# Proteins of Arabidopsis thaliana spsa1 mutant rosette leaves under control growth conditions (rows 1–347 of 1388)

The spsa1 line carries a T-DNA insertion in the gene for sucrose-phosphate synthase A1, one of the main leaf isoforms of the enzyme that commits carbon to sucrose synthesis in the cytosol. Rosette leaves were collected after 42 days at 50 µmol/m²/s light on a 12 h day, with 22 °C days and 18 °C nights, 3 h into the light period.

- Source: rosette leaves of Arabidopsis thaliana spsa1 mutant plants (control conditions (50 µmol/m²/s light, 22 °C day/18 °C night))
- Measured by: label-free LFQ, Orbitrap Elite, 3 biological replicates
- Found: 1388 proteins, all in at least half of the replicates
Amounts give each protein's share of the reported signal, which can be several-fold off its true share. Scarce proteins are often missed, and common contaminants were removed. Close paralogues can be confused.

RCA (Ribulose bisphosphate carboxylase/oxygenase activase, chloroplastic): 91000 ppm; rbcL (Ribulose bisphosphate carboxylase large chain): 82000 ppm; PSBP1 (Oxygen-evolving enhancer protein 2-1, chloroplastic): 36000 ppm; RBCS-2B/RBCS-3B (Ribulose bisphosphate carboxylase small subunit 2B, chloroplastic): 28000 ppm; RBCS-1A (Ribulose bisphosphate carboxylase small subunit 1A, chloroplastic): 27000 ppm; PSBO1 (Oxygen-evolving enhancer protein 1-1, chloroplastic): 27000 ppm; atpB (ATP synthase subunit beta, chloroplastic): 25000 ppm; PGK1 (Phosphoglycerate kinase 1, chloroplastic): 23000 ppm; GAPB (Glyceraldehyde-3-phosphate dehydrogenase GAPB, chloroplastic): 23000 ppm; psaC (Photosystem I iron-sulfur center): 21000 ppm; PSBQ1 (Oxygen-evolving enhancer protein 3-1, chloroplastic): 18000 ppm; PSBQ2 (Oxygen-evolving enhancer protein 3-2, chloroplastic): 18000 ppm; psaD1/PSAD2 (Photosystem I reaction center subunit II-1, chloroplastic): 16000 ppm; GAPA1 (Glyceraldehyde-3-phosphate dehydrogenase GAPA1, chloroplastic): 16000 ppm.
PSAE2 (Photosystem I reaction center subunit IV B, chloroplastic): 11000 ppm; atpA (ATP synthase subunit alpha, chloroplastic): 10000 ppm; BCA1 (Beta carbonic anhydrase 1, chloroplastic): 9900 ppm; GAPC1 (Glyceraldehyde-3-phosphate dehydrogenase GAPC1, cytosolic): 9800 ppm; PSAE1 (Photosystem I reaction center subunit IV A, chloroplastic): 9100 ppm; CYP20-3 (Peptidyl-prolyl cis-trans isomerase CYP20-3, chloroplastic): 8500 ppm; CPN60B1 (Chaperonin 60 subunit beta 1, chloroplastic): 7600 ppm; FBA2 (Fructose-bisphosphate aldolase 2, chloroplastic): 7100 ppm; TKL-1 (Transketolase-1, chloroplastic): 7000 ppm; DRT112 (Plastocyanin major isoform, chloroplastic): 6700 ppm; GDCST (Aminomethyltransferase, mitochondrial): 6500 ppm; GAPA2 (Glyceraldehyde-3-phosphate dehydrogenase GAPA2, chloroplastic): 6100 ppm; CPN60A1 (Chaperonin 60 subunit alpha 1, chloroplastic): 5100 ppm; At1g13930 (Nodulin-related protein 2): 5000 ppm.
CSP41B (Chloroplast stem-loop binding protein of 41 kDa b, chloroplastic): 5000 ppm; At4g23670 (Polyketide cyclase/dehydrase and lipid transport superfamily protein): 4900 ppm; At1g32060 (Phosphoribulokinase, chloroplastic): 4800 ppm; RBG7 (Glycine-rich RNA-binding protein 7): 4800 ppm; PSAN (Photosystem I reaction center subunit N, chloroplastic): 4700 ppm; GLO1 (Glycolate oxidase 1): 4600 ppm; GLN2 (Glutamine synthetase, chloroplastic/mitochondrial): 4500 ppm; KIN2 (Stress-induced protein KIN2): 4300 ppm; LFNR2 (Ferredoxin--NADP reductase, leaf isozyme 2, chloroplastic): 4000 ppm; PSBO2 (Oxygen-evolving enhancer protein 1-2, chloroplastic): 4000 ppm; LFNR1 (Ferredoxin--NADP reductase, leaf isozyme 1, chloroplastic): 3900 ppm; CPN20 (20 kDa chaperonin, chloroplastic): 3900 ppm; ESM1 (GDSL esterase/lipase ESM1): 3800 ppm; RPL12C/RPL12A (Large ribosomal subunit protein bL12cx): 3700 ppm.
GDH1 (Glycine cleavage system H protein 1, mitochondrial): 3700 ppm; HSP70-1 (Heat shock 70 kDa protein 1): 3400 ppm; At1g03680 (Thioredoxin M1, chloroplastic): 3400 ppm; SHM1 (Serine hydroxymethyltransferase 1, mitochondrial): 3400 ppm; HSP70-6 (Heat shock 70 kDa protein 6, chloroplastic): 3300 ppm; At5g08690/At5g08670/At5g08680 (ATP synthase subunit beta-2, mitochondrial): 3200 ppm; PTAC16 (Protein PLASTID TRANSCRIPTIONALLY ACTIVE 16, chloroplastic): 3200 ppm; At3g55800 (Sedoheptulose-1,7-bisphosphatase, chloroplastic): 3200 ppm; atpE (ATP synthase epsilon chain, chloroplastic): 3200 ppm; LOS1 (Elongation factor 2): 3100 ppm; CTIMC (Triosephosphate isomerase, cytosolic): 3000 ppm; At1g53240 (Malate dehydrogenase 1, mitochondrial): 3000 ppm; CP12-1 (Calvin cycle protein CP12-1, chloroplastic): 3000 ppm; ATPD (ATP synthase subunit delta, chloroplastic): 3000 ppm.
TUFA (Elongation factor Tu, chloroplastic): 2900 ppm; petC (Cytochrome b6-f complex iron-sulfur subunit, chloroplastic): 2800 ppm; RBCS-1B (Ribulose bisphosphate carboxylase small subunit 1B, chloroplastic): 2800 ppm; BCA2 (Beta carbonic anhydrase 2, chloroplastic): 2600 ppm; CP29B (RNA-binding protein CP29B, chloroplastic): 2500 ppm; FBA6 (Fructose-bisphosphate aldolase 6, cytosolic): 2300 ppm; CYS1 (Cysteine proteinase inhibitor 1): 2300 ppm; TGG1 (Myrosinase 1): 2300 ppm; MDH1 (Malate dehydrogenase 1, cytoplasmic): 2200 ppm; GSTF8 (Glutathione S-transferase F8, chloroplastic): 2200 ppm; LOX2 (Lipoxygenase 2, chloroplastic): 2200 ppm; GLU1 (Ferredoxin-dependent glutamate synthase 1, chloroplastic/mitochondrial): 2000 ppm; COR15A (Protein COLD-REGULATED 15A, chloroplastic): 2000 ppm; ACT2 (Actin-2): 2000 ppm.
ENO2 (Bifunctional enolase 2/transcriptional activator): 1900 ppm; PRXIIE (Peroxiredoxin-2E, chloroplastic): 1900 ppm; TUBA6 (Tubulin alpha-6 chain): 1800 ppm; CLPC1 (Chaperone protein ClpC1, chloroplastic): 1800 ppm; At2g37660 (Uncharacterized protein At2g37660, chloroplastic): 1800 ppm; PSB27-1 (Photosystem II repair protein PSB27-H1, chloroplastic): 1800 ppm; GSTF2/GSTF3 (Glutathione S-transferase F2): 1800 ppm; COR15B (Protein COLD-REGULATED 15B, chloroplastic): 1800 ppm; FBA5 (Fructose-bisphosphate aldolase 5, cytosolic): 1800 ppm; GGAT1 (Glutamate--glyoxylate aminotransferase 1): 1800 ppm; CSP41A (Chloroplast stem-loop binding protein of 41 kDa a, chloroplastic): 1700 ppm; CYP38 (Peptidyl-prolyl cis-trans isomerase CYP38, chloroplastic): 1700 ppm; At3g47070 (LOCATED IN: thylakoid, chloroplast thylakoid membrane, chloroplast, chloroplast envelope): 1700 ppm; PMDH2 (Malate dehydrogenase 2, peroxisomal): 1700 ppm.
MDAR5 (Monodehydroascorbate reductase, chloroplastic/mitochondrial): 1700 ppm; LPD1 (Dihydrolipoyl dehydrogenase 1, mitochondrial): 1600 ppm; TL17 (Thylakoid lumenal 17.4 kDa protein, chloroplastic): 1600 ppm; At1g56190 (Phosphoglycerate kinase 2, chloroplastic): 1600 ppm; RRF (Ribosome-recycling factor, chloroplastic): 1600 ppm; RPS1 (Small ribosomal subunit protein bS1c): 1600 ppm; ATPC1 (ATP synthase gamma chain 1, chloroplastic): 1500 ppm; LAP1 (Leucine aminopeptidase 1): 1500 ppm; AOR (NADPH-dependent alkenal/one oxidoreductase, chloroplastic): 1500 ppm; RPI3 (Probable ribose-5-phosphate isomerase 3, chloroplastic): 1500 ppm; MET1 (Protein MET1, chloroplastic): 1500 ppm; ACP4 (Acyl carrier protein 4, chloroplastic): 1400 ppm; TRXM2 (Thioredoxin M2, chloroplastic): 1400 ppm; CYP19-1 (Peptidyl-prolyl cis-trans isomerase CYP19-1): 1400 ppm.
FBA8 (Fructose-bisphosphate aldolase 8, cytosolic): 1400 ppm; GLDP1 (Glycine dehydrogenase (decarboxylating) 1, mitochondrial): 1400 ppm; PRF2 (Profilin-2): 1400 ppm; PCAP1 (Plasma membrane-associated cation-binding protein 1): 1400 ppm; RBG8 (Glycine-rich RNA-binding protein 8): 1400 ppm; CDC48A (Cell division control protein 48 homolog A): 1400 ppm; VHA-E1 (V-type proton ATPase subunit E1): 1400 ppm; CYP18-4 (Peptidyl-prolyl cis-trans isomerase CYP18-4): 1400 ppm; At5g06290 (2-Cys peroxiredoxin BAS1-like, chloroplastic): 1300 ppm; NIR1 (Ferredoxin--nitrite reductase, chloroplastic): 1300 ppm; RPS3A (Small ribosomal subunit protein uS3z): 1300 ppm; PRXQ (Peroxiredoxin Q, chloroplastic): 1300 ppm; RPE (Ribulose-5-phosphate-3-epimerase, chloroplastic): 1300 ppm; RPS5B (Small ribosomal subunit protein uS7y): 1200 ppm.
PETs (Polyprotein of EF-Ts, chloroplastic): 1200 ppm; AT5G36790.3 (Haloacid dehalogenase-like hydrolase (HAD) superfamily protein): 1200 ppm; RPL21 (Large ribosomal subunit protein bL21c): 1100 ppm; ALDH11A3 (NADP-dependent glyceraldehyde-3-phosphate dehydrogenase): 1100 ppm; FBA1 (Fructose-bisphosphate aldolase 1, chloroplastic): 1100 ppm; HSP70-3 (Heat shock 70 kDa protein 3): 1000 ppm; RPS16C/RPS16A/RPS16B (Small ribosomal subunit protein uS9x): 1000 ppm; RGGC (RGG repeats nuclear RNA binding protein C): 1000 ppm; At5g19510 (Elongation factor 1-beta 2): 1000 ppm; TL29 (Thylakoid lumenal 29 kDa protein, chloroplastic): 1000 ppm; TRX3 (Thioredoxin H3): 1000 ppm; HEMC (Porphobilinogen deaminase, chloroplastic): 1000 ppm; At3g26450 (Polyketide cyclase/dehydrase and lipid transport superfamily protein): 1000 ppm; RPL30C/RPL30A (Large ribosomal subunit protein eL30x): 1000 ppm.
RD21A (Cysteine proteinase RD21A): 990 ppm; CSD2 (Superoxide dismutase [Cu-Zn] 2, chloroplastic): 990 ppm; APX1 (L-ascorbate peroxidase 1, cytosolic): 980 ppm; PPA6 (Soluble inorganic pyrophosphatase 6, chloroplastic): 970 ppm; RUB2/RUB1 (Ubiquitin-NEDD8-like protein RUB2): 960 ppm; APS1 (Glucose-1-phosphate adenylyltransferase small subunit, chloroplastic): 950 ppm; CCH (Copper transport protein CCH): 950 ppm; PDH2 (Pyruvate dehydrogenase E1 component subunit beta-1, mitochondrial): 950 ppm; PRXIIF (Peroxiredoxin-2F, mitochondrial): 940 ppm; PME3 (Pectinesterase/pectinesterase inhibitor 3): 920 ppm; AT5G62700.1 (tubulin beta chain 3): 920 ppm; LIR1 (Light-regulated protein 1, chloroplastic): 920 ppm; RAN1/RAN3/RAN2 (GTP-binding nuclear protein Ran-1): 910 ppm; PGK3 (Phosphoglycerate kinase 3, cytosolic): 910 ppm.
RPS14B/RPS14C (Small ribosomal subunit protein uS11y): 900 ppm; ADF3 (Actin-depolymerizing factor 3): 890 ppm; At3g52300 (ATP synthase subunit d, mitochondrial): 890 ppm; TIM (Triosephosphate isomerase, chloroplastic): 890 ppm; ADK1 (Adenosine kinase 1): 880 ppm; TGG2 (Myrosinase 2): 880 ppm; ANN1 (Annexin D1): 870 ppm; At1g09310 (Protein of unknown function, DUF538): 870 ppm; MS1 (5-methyltetrahydropteroyltriglutamate--homocysteine methyltransferase 1): 860 ppm; CHLP (Geranylgeranyl diphosphate reductase, chloroplastic): 860 ppm; RPL1 (Large ribosomal subunit protein uL1c): 850 ppm; At4g02530 (Thylakoid lumenal 16.5 kDa protein, chloroplastic): 840 ppm; RPS21B (Small ribosomal subunit protein eS21z): 840 ppm; PAP6 (Plastid-lipid-associated protein 6, chloroplastic): 840 ppm.
CPX1 (Coproporphyrinogen-III oxidase 1, chloroplastic): 830 ppm; MP3 (Probable steroid-binding protein 3): 830 ppm; At2g33210 (Chaperonin CPN60-like 1, mitochondrial): 830 ppm; At2g21530 (SMAD/FHA domain-containing protein): 830 ppm; BIP1 (Heat shock 70 kDa protein BIP1): 830 ppm; RPS19C/RPS19B (Small ribosomal subunit protein eS19x): 820 ppm; At3g02730 (Thioredoxin F1, chloroplastic): 820 ppm; At5g58330 (Malate dehydrogenase [NADP], chloroplastic): 820 ppm; ELF5A-2 (Eukaryotic translation initiation factor 5A-2): 820 ppm; PNSL5 (Photosynthetic NDH subunit of lumenal location 5, chloroplastic): 810 ppm; CAT3 (Catalase-3): 800 ppm; CAT2 (Catalase-2): 790 ppm; At2g20420 (Succinate--CoA ligase [ADP-forming] subunit beta, mitochondrial): 790 ppm; PORB (Protochlorophyllide reductase B, chloroplastic): 790 ppm.
rpl14 (Large ribosomal subunit protein uL14c): 780 ppm; FDH1 (Formate dehydrogenase, chloroplastic/mitochondrial): 780 ppm; PAP1 (Probable plastid-lipid-associated protein 1, chloroplastic): 780 ppm; RIDA (Reactive Intermediate Deaminase A, chloroplastic): 780 ppm; OASB (Cysteine synthase, chloroplastic/chromoplastic): 770 ppm; CP12-2 (Calvin cycle protein CP12-2, chloroplastic): 760 ppm; At5g02240 (Uncharacterized protein At5g02240): 760 ppm; AT2G10940 (Bifunctional inhibitor/lipid-transfer protein/seed storage 2S albumin superfamily protein): 760 ppm; PATL1 (Patellin-1): 750 ppm; STIC2 (Nucleoid-associated protein At2g24020, chloroplastic): 750 ppm; ADH2 (Alcohol dehydrogenase class-3): 750 ppm; RPL12A (Large ribosomal subunit protein uL11z): 740 ppm; VHA-A (V-type proton ATPase catalytic subunit A): 740 ppm; At3g47520 (Malate dehydrogenase, chloroplastic): 720 ppm.
PDX11 (Pyridoxal 5'-phosphate synthase subunit PDX1.1): 720 ppm; CICDH (Cytosolic isocitrate dehydrogenase [NADP]): 720 ppm; PSRP2 (Small ribosomal subunit protein cS22): 710 ppm; At1g22960 (Pentatricopeptide repeat-containing protein At1g22960, mitochondrial): 700 ppm; PDIL1-1 (Protein disulfide isomerase-like 1-1): 690 ppm; LTP1 (Non-specific lipid-transfer protein 1): 680 ppm; RPS15A/RPS15D (Small ribosomal subunit protein uS19u): 680 ppm; At5g14910 (Heavy metal transport/detoxification superfamily protein): 670 ppm; BAS1 (2-Cys peroxiredoxin BAS1, chloroplastic): 670 ppm; At3g15360 (Thioredoxin M4, chloroplastic): 640 ppm; METK4 (S-adenosylmethionine synthase 4): 640 ppm; RPS21C (Small ribosomal subunit protein eS21y): 640 ppm; RPL22B (Large ribosomal subunit protein eL22z): 630 ppm; VHA-B1 (V-type proton ATPase subunit B1): 630 ppm.
AT1G07930 (GTP binding Elongation factor Tu family protein): 620 ppm; At2g23120 (Late embryogenesis abundant protein, group 6): 620 ppm; At1g30230 (Elongation factor 1-delta 1): 610 ppm; CYP74A (Allene oxide synthase, chloroplastic): 610 ppm; RGGB (RGG repeats nuclear RNA binding protein B): 610 ppm; DHAR1 (Glutathione S-transferase DHAR1, mitochondrial): 590 ppm; RPL5 (Large ribosomal subunit protein uL5c): 590 ppm; PPL1 (PsbP-like protein 1, chloroplastic): 580 ppm; HSP90-5 (Heat shock protein 90-5, chloroplastic): 580 ppm; OASA1 (Cysteine synthase 1): 570 ppm; At1g75040 (Pathogenesis-related protein 5): 570 ppm; PNSL4 (Photosynthetic NDH subunit of lumenal location 4, chloroplastic): 570 ppm; DEGP1 (Protease Do-like 1, chloroplastic): 560 ppm; At5g02160 (unknown protein): 560 ppm.
SHM4 (Serine hydroxymethyltransferase 4): 560 ppm; ACBP6 (Acyl-CoA-binding domain-containing protein 6): 550 ppm; HCF136 (Photosystem II stability/assembly factor HCF136, chloroplastic): 550 ppm; NIT1 (Nitrilase 1): 550 ppm; TIG (Trigger factor-like protein TIG, Chloroplastic): 550 ppm; HSP70-7 (Heat shock 70 kDa protein 7, chloroplastic): 550 ppm; PRF1 (Profilin-1): 550 ppm; RPS20A (Small ribosomal subunit protein uS10z/uS10x): 550 ppm; At4g37300 (maternal effect embryo arrest 59): 540 ppm; IIL1 (3-isopropylmalate dehydratase large subunit, chloroplastic): 540 ppm; At5g12960 (Putative glycosyl hydrolase of unknown function (DUF1680)): 540 ppm; FTSH2 (ATP-dependent zinc metalloprotease FTSH 2, chloroplastic): 540 ppm; ENODL2 (Early nodulin-like protein 2): 540 ppm; CYP19-2 (Peptidyl-prolyl cis-trans isomerase CYP19-2): 540 ppm.
NDPK2 (Nucleoside diphosphate kinase II, chloroplastic): 530 ppm; CYS6 (Cysteine proteinase inhibitor 6): 530 ppm; ARGAH2 (Arginase 2, chloroplastic/mitochondrial): 530 ppm; DHAR3 (Glutathione S-transferase DHAR3, chloroplastic): 520 ppm; CBBY (CBBY-like protein): 520 ppm; GRF1 (14-3-3-like protein GF14 chi): 520 ppm; HSP70-15 (Heat shock 70 kDa protein 15): 510 ppm; LTA2 (Dihydrolipoyllysine-residue acetyltransferase component 4 of pyruvate dehydrogenase complex, chloroplastic): 510 ppm; GRXC2 (Glutaredoxin-C2): 510 ppm; PORC (Protochlorophyllide reductase C, chloroplastic): 510 ppm; GSTF9 (Glutathione S-transferase F9): 510 ppm; THI1 (Thiamine thiazole synthase, chloroplastic): 510 ppm; HSP90-3 (Heat shock protein 90-3): 500 ppm; SSU1 (3-isopropylmalate dehydratase small subunit 1): 500 ppm.
At1g78830 (EP1-like glycoprotein 2): 500 ppm; PREP1 (Presequence protease 1, chloroplastic/mitochondrial): 490 ppm; RPL9B (Large ribosomal subunit protein uL6z/uL6y): 480 ppm; PDIL2-1 (Protein disulfide-isomerase like 2-1): 480 ppm; AOC2 (Allene oxide cyclase 2, chloroplastic): 480 ppm; PED1 (3-ketoacyl-CoA thiolase 2, peroxisomal): 470 ppm; CP29A (29 kDa ribonucleoprotein, chloroplastic): 470 ppm; THFS (Formate--tetrahydrofolate ligase): 470 ppm; CHLI1 (Magnesium-chelatase subunit ChlI-1, chloroplastic): 470 ppm; HSP90-7 (Endoplasmin homolog): 470 ppm; AT2G26340 (unknown protein): 460 ppm; HPR (Glycerate dehydrogenase HPR, peroxisomal): 460 ppm; SDH (Sorbitol dehydrogenase): 460 ppm; RPS12C (Small ribosomal subunit protein eS12y): 460 ppm.
At2g21870 (Probable ATP synthase 24 kDa subunit, mitochondrial): 450 ppm; GLYK (D-glycerate 3-kinase, chloroplastic): 450 ppm; THF1 (Protein THYLAKOID FORMATION 1, chloroplastic): 450 ppm; MPPbeta (Probable mitochondrial-processing peptidase subunit beta, mitochondrial): 450 ppm; CYFBP (Fructose-1,6-bisphosphatase, cytosolic): 440 ppm; GSA2 (Glutamate-1-semialdehyde 2,1-aminomutase 2, chloroplastic): 440 ppm; VIPP1 (Membrane-associated protein VIPP1, chloroplastic): 440 ppm; FTRC (Ferredoxin-thioredoxin reductase catalytic chain, chloroplastic): 440 ppm; EIF4A1 (Eukaryotic initiation factor 4A-1): 440 ppm; At2g44920 (Thylakoid lumenal 15 kDa protein 1, chloroplastic): 440 ppm; TCTP1 (Translationally-controlled tumor protein 1): 430 ppm; RPL31 (Large ribosomal subunit protein bL31c): 430 ppm; GRP3 (Glycine-rich protein 3): 430 ppm; UGP2 (UTP--glucose-1-phosphate uridylyltransferase 2): 420 ppm.
SAHH1 (Adenosylhomocysteinase 1): 420 ppm; RPL9 (Large ribosomal subunit protein bL9c): 420 ppm; FUM2 (Fumarate hydratase 2): 420 ppm; PAB4 (Polyadenylate-binding protein 4): 410 ppm; CAD7 (Cinnamyl alcohol dehydrogenase 7): 410 ppm; RPL24 (Large ribosomal subunit protein uL24c): 400 ppm; PPD5 (PsbP domain-containing protein 5, chloroplastic): 400 ppm; ASNAP2 (Alpha-soluble NSF attachment protein 2): 390 ppm; ACO3 (Aconitate hydratase 3, mitochondrial): 390 ppm; ASPG1 (Protein ASPARTIC PROTEASE IN GUARD CELL 1): 390 ppm; RPL11 (Large ribosomal subunit protein uL11c): 390 ppm; AT3G23600 (alpha/beta-Hydrolases superfamily protein): 390 ppm; BCA4 (Beta carbonic anhydrase 4): 390 ppm; PHS2 (Alpha-glucan phosphorylase 2, cytosolic): 390 ppm.
CHLI2 (Magnesium-chelatase subunit ChlI-2, chloroplastic): 390 ppm; NDK1 (Nucleoside diphosphate kinase 1): 380 ppm; PER34 (Peroxidase 34): 380 ppm; CAC3 (Acetyl-coenzyme A carboxylase carboxyl transferase subunit alpha, chloroplastic): 380 ppm; CBSX3 (CBS domain-containing protein CBSX3, mitochondrial): 380 ppm; QCR7-1 (Cytochrome b-c1 complex subunit 7-1, mitochondrial): 370 ppm; MSD1 (Superoxide dismutase [Mn] 1, mitochondrial): 370 ppm; TPP2 (Tripeptidyl-peptidase 2): 370 ppm; MDAR1 (Monodehydroascorbate reductase 1, peroxisomal): 370 ppm; PSBR (Photosystem II 10 kDa polypeptide, chloroplastic): 370 ppm; KAS1 (3-oxoacyl-[acyl-carrier-protein] synthase I, chloroplastic): 370 ppm; At2g35410 (RNA-binding (RRM/RBD/RNP motifs) family protein): 370 ppm; At5g56260 (Putative 4-hydroxy-4-methyl-2-oxoglutarate aldolase 3): 370 ppm; TUBB5 (Tubulin beta-5 chain): 370 ppm.
At1g29660 (GDSL esterase/lipase At1g29660): 370 ppm; GLN1-2 (Glutamine synthetase cytosolic isozyme 1-2): 370 ppm; MSRB2 (Peptide methionine sulfoxide reductase B2, chloroplastic): 360 ppm; CYP19-3 (Peptidyl-prolyl cis-trans isomerase CYP19-3): 360 ppm; CYSC1 (Bifunctional L-3-cyanoalanine synthase/cysteine synthase C1, mitochondrial): 360 ppm; AT1G17100.1 (SOUL heme-binding family protein): 360 ppm; MLP43 (MLP-like protein 43): 350 ppm; CLPP4 (ATP-dependent Clp protease proteolytic subunit 4, chloroplastic): 350 ppm; At1g67280 (Probable lactoylglutathione lyase, chloroplastic): 340 ppm; IMDH1 (3-isopropylmalate dehydrogenase 1, chloroplastic): 340 ppm; VDE1 (Violaxanthin de-epoxidase, chloroplastic): 340 ppm; rps5 (Small ribosomal subunit protein uS5c): 340 ppm; CPN10 (10 kDa chaperonin, mitochondrial): 340 ppm; HSP70-9 (Heat shock 70 kDa protein 9, mitochondrial): 340 ppm.
CHLM (Magnesium protoporphyrin IX methyltransferase, chloroplastic): 340 ppm; PPC2 (Phosphoenolpyruvate carboxylase 2): 340 ppm; EMB1467 (NADH dehydrogenase [ubiquinone] iron-sulfur protein 1, mitochondrial): 340 ppm; RPT5A/RPT5B (26S proteasome regulatory subunit 6A homolog A): 330 ppm; HEMB1 (Delta-aminolevulinic acid dehydratase 1, chloroplastic): 330 ppm; At2g19940 (Probable N-acetyl-gamma-glutamyl-phosphate reductase, chloroplastic): 330 ppm; CYP37 (Peptidyl-prolyl cis-trans isomerase CYP37, chloroplastic): 330 ppm; ADG2 (Glucose-1-phosphate adenylyltransferase large subunit 1, chloroplastic): 330 ppm; CAC2 (Biotin carboxylase, chloroplastic): 330 ppm; At1g23190 (Probable phosphoglucomutase, cytoplasmic 1): 330 ppm; HSP70-10 (Heat shock 70 kDa protein 10, mitochondrial): 320 ppm; TIC110 (Protein TIC110, chloroplastic): 320 ppm; GLYR1 (Glyoxylate/succinic semialdehyde reductase 1): 320 ppm; TL20.3 (Thylakoid lumenal protein TL20.3, chloroplastic): 320 ppm.
FOLD2 (Bifunctional protein FolD 2): 320 ppm; AT5G17710.1 (Co-chaperone GrpE family protein): 320 ppm; GSTL2 (Glutathione S-transferase L2, chloroplastic): 320 ppm; NADP-ME2 (NADP-dependent malic enzyme 2): 320 ppm; At1g54780 (UPF0603 protein At1g54780, chloroplastic): 320 ppm; LPD2 (Dihydrolipoyl dehydrogenase 2, chloroplastic): 320 ppm; CML13 (Probable calcium-binding protein CML13): 320 ppm; RPL22C (Large ribosomal subunit protein eL22y): 310 ppm; GPX1 (Phospholipid hydroperoxide glutathione peroxidase 1, chloroplastic): 310 ppm; CDSP32 (Thioredoxin-like protein CDSP32, chloroplastic): 310 ppm; MSR4 (Peptide methionine sulfoxide reductase A4, chloroplastic): 310 ppm; CAS (Calcium sensing receptor, chloroplastic): 310 ppm; CURT1B (Protein CURVATURE THYLAKOID 1B, chloroplastic): 310 ppm; PPOX1 (Protoporphyrinogen oxidase 1, chloroplastic): 310 ppm.
CORI3 (Cystine lyase CORI3): 310 ppm; TUBB4 (Tubulin beta-4 chain): 310 ppm; CSP2 (Cold shock protein 2): 300 ppm; GPX2 (Probable glutathione peroxidase 2): 300 ppm; PAB8 (Polyadenylate-binding protein 8): 300 ppm; CFBP1 (Fructose-1,6-bisphosphatase 1, chloroplastic): 300 ppm; CBSX2 (CBS domain-containing protein CBSX2, chloroplastic): 300 ppm; FKBP16-4 (Peptidyl-prolyl cis-trans isomerase FKBP16-4, chloroplastic): 300 ppm; ATJ3 (Chaperone protein dnaJ 3): 290 ppm; PPC3-1.2 (Probable protein phosphatase 2C 20): 290 ppm; RPL6 (Large ribosomal subunit protein uL6c): 290 ppm.

Like any green leaf, this one is dominated by Rubisco, Rubisco activase and the photosystem II oxygen-evolving complex. Photorespiratory enzymes, including glycolate oxidase, serine hydroxymethyltransferase and glycine cleavage subunits, also rank high.